## Protein abundance in unstimulated (M0) human THP-1-derived macrophages [1-258 of 3107]

THP-1 is a human acute monocytic leukaemia cell line that can be turned into macrophage-like cells with phorbol 12-myristate 13-acetate (PMA). Here the cells were grown in heavy or light SILAC medium, differentiated with PMA, rested without it, and then given PBS for 48 h as the unstimulated (M0) state. Whole-cell lysates were digested and measured by data-dependent LC-MS/MS.

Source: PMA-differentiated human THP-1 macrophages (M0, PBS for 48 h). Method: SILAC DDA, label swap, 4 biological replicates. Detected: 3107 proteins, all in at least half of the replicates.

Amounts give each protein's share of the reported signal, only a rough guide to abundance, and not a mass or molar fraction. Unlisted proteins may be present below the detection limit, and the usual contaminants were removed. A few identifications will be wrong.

1. ACTG1 [12%]
2. CAP1/CAP2 [6.4%]
3. ACTC1/ACTA2/ACTA1/… [2.1%]
4. PKM/PKLR [1.6%]
5. EEF1A1/EEF1A1P5 [1.6%]
6. ENO1/ENO3/ENO2 [1.5%]
7. HSP90AB1/HSP90AB3P [1.4%]
8. ALDOA/ALDOB [1.3%]
9. H4C1 [1.2%]
10. P4HB [1%]
11. LCP1/PLS3/PLS1 [1%]
12. PPIA/PPIAL4A/PPIAL4G/… [1%]
13. GAPDH/GAPDHS [1%]
14. HSPA5 [0.99%]
15. CA2 [0.97%]
16. MYH9/MYH10/MYH11/… [0.91%]
17. HSPA8/HSPA2 [0.84%]
18. TUBB4B/TUBB8 [0.83%]
19. CFL1/CFL2 [0.8%]
20. H2BC21/H2BC3/H2BC17/… [0.78%]
21. PGK1/PGK2 [0.75%]
22. VIM/DES/PRPH/… [0.74%]
23. HSP90B1/HSP90B2P [0.72%]
24. HSPD1 [0.63%]
25. MSN [0.61%]
26. FABP5/FABP5P3 [0.57%]
27. CALR [0.55%]
28. H3C15 [0.53%]
29. PDIA3 [0.52%]
30. TLN1 [0.49%]
31. ATP5F1B [0.46%]
32. PFN1 [0.45%]
33. EEF2 [0.44%]
34. LMNA [0.43%]
35. HSP90AA1/HSP90AA2P/HSP90AA5P/… [0.43%]
36. ACTB/POTEKP [0.43%]
37. CLTC [0.41%]
38. ACTN1/ACTN2/ACTN3 [0.4%]
39. LGALS1 [0.37%]
40. ANXA5 [0.37%]
41. ATP5F1A [0.35%]
42. PDIA6 [0.35%]
43. LDHA [0.34%]
44. ANXA2/ANXA2P2 [0.34%]
45. CORO1A [0.34%]
46. ANXA1 [0.34%]
47. HNRNPA2B1 [0.33%]
48. PPIB [0.33%]
49. PRDX1 [0.33%]
50. FABP4/PMP2 [0.33%]
51. YWHAZ [0.32%]
52. ACTR3/ACTR3B/ACTR3C [0.31%]
53. IQGAP1 [0.31%]
54. ITGB2 [0.3%]
55. GSN/DNAI7 [0.29%]
56. HNRNPU [0.29%]
57. NPM1 [0.27%]
58. PPT1 [0.26%]
59. MDH2 [0.26%]
60. FERMT3/FERMT1 [0.25%]
61. WDR1 [0.25%]
62. CANX/CLGN [0.24%]
63. TKT [0.23%]
64. PGD [0.23%]
65. SAMHD1 [0.23%]
66. NCL [0.23%]
67. HSPB1 [0.23%]
68. TPM4 [0.22%]
69. HNRNPK [0.22%]
70. GANAB [0.22%]
71. PRDX6 [0.22%]
72. SLC25A6 [0.22%]
73. ACTR2 [0.21%]
74. ACTN4/SPTBN4 [0.21%]
75. PARP1 [0.2%]
76. ANXA6 [0.2%]
77. MDH1 [0.2%]
78. CAPG [0.2%]
79. HNRNPA1/HNRNPA1L2 [0.2%]
80. PNP [0.19%]
81. LDHB/LDHAL6A/LDHC [0.19%]
82. CLIC1 [0.19%]
83. ARPC1B [0.19%]
84. GLO1 [0.19%]
85. RPS27A/UBA52/UBB/… [0.18%]
86. GSTP1 [0.18%]
87. TPI1 [0.18%]
88. TAGLN2/TAGLN3 [0.18%]
89. ARPC2 [0.18%]
90. CTSD [0.18%]
91. VDAC1 [0.18%]
92. PRKDC [0.17%]
93. PTBP1 [0.17%]
94. GPI [0.17%]
95. ZMPSTE24 [0.17%]
96. RPN1 [0.16%]
97. HSPA9 [0.16%]
98. CAPZA1 [0.16%]
99. VCP [0.16%]
100. TUBB/TUBB8B/TUBB1 [0.16%]
101. RAN [0.15%]
102. RPSA/RPSA2 [0.15%]
103. FSCN1 [0.15%]
104. PDIA4 [0.15%]
105. IDH2 [0.15%]
106. EEF1G [0.15%]
107. SYNCRIP [0.15%]
108. UBA1 [0.15%]
109. CCT3 [0.15%]
110. HYOU1/TEX15 [0.14%]
111. HSPE1 [0.14%]
112. SQOR [0.14%]
113. H2BC14/H2BC15/H2BC9/… [0.14%]
114. XRCC6 [0.14%]
115. CCT2 [0.14%]
116. RPS3 [0.14%]
117. ARHGDIB [0.14%]
118. TALDO1 [0.14%]
119. HNRNPM [0.14%]
120. ANPEP [0.14%]
121. STIP1 [0.14%]
122. XRCC5 [0.14%]
123. HADHA [0.13%]
124. CCT5 [0.13%]
125. RPL4 [0.13%]
126. CAT [0.13%]
127. CCT6A [0.13%]
128. NME1 [0.13%]
129. HNRNPA3 [0.13%]
130. TPP1 [0.13%]
131. DYNC1H1 [0.13%]
132. ARF1/ARF3 [0.13%]
133. ACLY [0.13%]
134. RACK1 [0.13%]
135. H1-4/H1-2/H1-1/… [0.13%]
136. MYL6 [0.13%]
137. FASN [0.13%]
138. HSD17B4 [0.13%]
139. HNRNPC/HNRNPCL1/HNRNPCL2/… [0.12%]
140. HNRNPD [0.12%]
141. EPRS1 [0.12%]
142. PLEC [0.12%]
143. GPX1 [0.12%]
144. EIF4A1 [0.12%]
145. GDI2 [0.12%]
146. AK2 [0.12%]
147. CCT4 [0.12%]
148. CCT8 [0.12%]
149. CAPZB [0.12%]
150. MACROH2A1/MACROH2A2 [0.12%]
151. TCP1 [0.12%]
152. HNRNPH1 [0.11%]
153. PGAM1/PGAM4/PGAM2 [0.11%]
154. DHX9 [0.11%]
155. CCT7 [0.11%]
156. RPS4X [0.11%]
157. LAP3 [0.11%]
158. PARK7 [0.11%]
159. PCBP1/PCBP4 [0.11%]
160. CNDP2 [0.11%]
161. RPS7 [0.11%]
162. LTA4H [0.11%]
163. H1-5 [0.11%]
164. ARPC4 [0.11%]
165. RPL9 [0.1%]
166. ARHGDIA [0.1%]
167. ZYX [0.1%]
168. RPL6 [0.099%]
169. ARPC5 [0.097%]
170. RPN2 [0.096%]
171. TXN [0.096%]
172. CALM3/CALM2/CALM1 [0.096%]
173. FTL [0.095%]
174. COPA [0.093%]
175. CSTB [0.092%]
176. RAB1A [0.091%]
177. CTSB [0.091%]
178. ATP6V1A [0.091%]
179. PTPRC [0.091%]
180. RPS2 [0.09%]
181. KPNB1 [0.09%]
182. RNH1 [0.09%]
183. YWHAB [0.089%]
184. RPS3A [0.089%]
185. HNRNPL [0.089%]
186. TUFM [0.088%]
187. SOD1 [0.084%]
188. SOD2 [0.084%]
189. SLC25A3 [0.083%]
190. RPS16 [0.082%]
191. PPP2R1A [0.082%]
192. NSF [0.081%]
193. RPL7A [0.081%]
194. LMNB1 [0.081%]
195. TPM3 [0.08%]
196. YWHAE [0.08%]
197. ERP29 [0.079%]
198. HMGA1 [0.079%]
199. RPL3/RPL3L [0.079%]
200. RPL7 [0.079%]
201. ATP6V1B2/ATP6V1B1 [0.078%]
202. HMGB1/HMGB1P1 [0.078%]
203. AHNAK [0.077%]
204. RPS9 [0.076%]
205. SND1 [0.076%]
206. DDX17 [0.076%]
207. LRPPRC [0.075%]
208. CYRIB [0.075%]
209. GCLC [0.074%]
210. RPS13 [0.073%]
211. EEF1D [0.073%]
212. HADHB [0.072%]
213. PRKCSH [0.072%]
214. RPL10A [0.071%]
215. CACYBP [0.071%]
216. PEBP1 [0.07%]
217. FH [0.07%]
218. RPS15A [0.069%]
219. GLUD1/GLUD2 [0.068%]
220. CTPS1 [0.068%]
221. RPS8 [0.068%]
222. DDOST [0.068%]
223. VARS1 [0.068%]
224. PRDX3 [0.068%]
225. COTL1 [0.068%]
226. RPLP0/RPLP0P6 [0.068%]
227. VDAC3 [0.068%]
228. SHMT2 [0.067%]
229. HINT1 [0.065%]
230. CS [0.065%]
231. RPS18 [0.065%]
232. SFPQ [0.065%]
233. HSPA4 [0.065%]
234. ILF3 [0.064%]
235. NONO [0.064%]
236. SLC25A5/SLC25A31 [0.064%]
237. S100A4 [0.064%]
238. MAN2B1 [0.064%]
239. PSME1 [0.064%]
240. RAB7A [0.064%]
241. OLA1 [0.064%]
242. HCLS1 [0.063%]
243. COMT [0.063%]
244. DPYSL2/DPYSL3/CRMP1 [0.063%]
245. HEXB [0.062%]
246. AARS1 [0.062%]
247. GNAI2/GNAI1/GNAO1/… [0.062%]
248. COPB1 [0.061%]
249. RAC2/RHOJ [0.061%]
250. RPL17 [0.061%]
251. RPS19 [0.061%]
252. RPL5 [0.06%]
253. PSME2 [0.06%]
254. RPL27 [0.06%]
255. RNPEP [0.059%]
256. CD14 [0.058%]
257. EIF5A/EIF5AL1/EIF5A2 [0.058%]
258. RPS17 [0.058%]

Cytoskeletal proteins, glycolytic enzymes and ER chaperones dominate the top of the list, as expected for cultured macrophage-like cells. The actin group labelled as cardiac or smooth-muscle actin most likely reflects peptides shared with the cytoplasmic actins rather than muscle actin.